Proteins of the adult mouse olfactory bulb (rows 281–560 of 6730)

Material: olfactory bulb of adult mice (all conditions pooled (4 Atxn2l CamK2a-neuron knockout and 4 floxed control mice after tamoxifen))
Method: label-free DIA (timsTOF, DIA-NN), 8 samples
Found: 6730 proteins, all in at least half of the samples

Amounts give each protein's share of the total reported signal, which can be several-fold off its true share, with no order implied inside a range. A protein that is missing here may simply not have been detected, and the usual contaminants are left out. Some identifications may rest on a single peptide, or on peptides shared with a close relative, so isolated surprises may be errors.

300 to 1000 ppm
AARS1; ABI1; ACADL; ACAT1; ACLY; AK1; AKR1A1; AKR1B1; ALDH2; ALDH5A1; ALDH6A1; AMPH; ANP32B; ANXA6; AP2A1; ARF5; ARHGDIA; ARL3; ARPC3; ARPC5; ARPC5L; ASS1; ATP2A2; ATP5F1D; ATP5PO; ATP6V1C1; ATP6V1D; ATP6V1F; BAIAP2.
BIN1; CACNA2D1; CADM2; CADPS; CAMK2G; CAND1; CAPZA2; CBX3; CCT4; CCT6B; CCT7; CDC42; CDK5; CENPV; CHMP4B; CHTOP; COPS2; CORO1A; CORO1B; CRYM; CS; CTTN; CYFIP2; CYRIB; DBN1; DCLK2; DCTN2; DDAH1; DDB1.
DLG1; DLG4; DMTN; DMXL2; DNAJC5; DNAJC6; DPYSL3; DPYSL4; DPYSL5; DUSP3; DYNLL2; EEF1A2; ELAVL1; ELOC; EPB41L1; EPN1; ETFA; FHL1; FIS1; FKBP1A; FUS; GABARAPL2; GAD1; GDI2; GFAP; GNAQ; GNG13; GNG2; GNG3.
GPD1; GPD2; GPM6A; GPM6B; GSN; GSR; H1-5; HAGH; HAPLN1; HDGF; HIBADH; HMGB1; HNRNPC; HNRNPM; HNRNPR; HP1BP3; HPCAL4; HRAS; HSP90B1; HSPA12A; HSPA4; IDH1; IDH2; IPO5; ISCU; KCTD12; KPNB1; KRAS; LIN7A.
LMNA; LSAMP; LY6H; MAG; MAPK3; MAPRE2; MECP2; MICAL3; MPC2; MPP2; MTCH2; MTPN; MYL6; MYO5A; MYO6; NACA; NAP1L1; NAPG; NCDN; NCKAP1; NDRG4; NDUFA13; NDUFA6; NDUFA7; NDUFA8; NDUFAB1; NFASC; NIPSNAP1; NPEPPS.
NRXN3; OAT; OGDH; OLA1; OMG; OPA1; OXCT1; P4HB; PA2G4; PAFAH1B2; PCBP2; PCCA; PCMT1; PCSK1N; PDAP1; PDE1B; PDHX; PDIA3; PFN1; PGM1; PGRMC1; PHB2; PHGDH; PHYHIP; PIP4K2B; PIP4K2C; PITPNA; PPA1; PPIB.
PPID; PPME1; PPP1R9B; PPP3R1; PRDX6; PRKAR2A; PRKAR2B; PRKCG; PSIP1; PSMA1; PSMA3; PSMA4; PSMA5; PSMA6; PSMA7; PSMB6; PSMC2; PSMC5; PSMD1; PSMD6; PYGB; RAB10; RAB14; RAB1A; RAB33B; RAB3B; RAB3C; RAD23B; REEP1.
RHOG; RPH3A; RPL15; RPL18; RPL18A; RPL19; RPL21; RPL22; RPL27; RPL27A; RPL28; RPL3; RPL31; RPL5; RPL6; RPLP2; RPS11; RPS13; RPS15A; RPS18; RPS19; RPS2; RPS20; RPS24; RPS27; RPS4X; RPS7; RPS8; RPS9.
RTN1; S100B; SDHB; SEPTIN2; SEPTIN4; SFPQ; SFXN3; SFXN5; SH3GLB2; SIRT2; SLC1A3; SLC25A11; SLC25A4; SLC44A1; SLC8A2; SNCA; SNRPD3; SPTBN2; SRSF1; SRSF3; SRSF5; STX12; SUGT1; SV2A; SYNGAP1; SYNJ1; TALDO1; TIMM13; TKT.
TMOD2; TOMM22; TOMM70; TPM1; TPM3; TPPP; TSC22D1; TUBA4A; TUBB2A; UBE2N; UBE2V2; UQCRQ; VAPA; VAPB; VIM; VPS29; VPS35; WBP2; WDR1.